ADAL (Adenosine deaminase-like protein), Homo sapiens

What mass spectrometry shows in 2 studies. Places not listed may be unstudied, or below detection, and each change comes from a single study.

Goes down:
proliferative early-passage human IMR90 lung fibroblasts; DMAG-17 (3 days) vs untreated: 1.7-fold (n=3)
human Ff-I01 iPSCs differentiated into hepatocyte-like cells in 2D culture; day 7 of differentiation vs day 0 iPSCs: 2.9-fold (n=3)
human Ff-I01 iPSCs differentiated into hepatocyte-like cells in 2D culture; day 9 of differentiation vs day 0 iPSCs: 2.4-fold (n=3)
human Ff-I01 iPSCs differentiated into hepatocyte-like cells in 2D culture; day 11 of differentiation vs day 0 iPSCs: 3.5-fold (n=3)
human Ff-I01 iPSCs differentiated into hepatocyte-like cells in 2D culture; day 13 of differentiation vs day 0 iPSCs: 3.7-fold (n=3); this study has 2 more such comparisons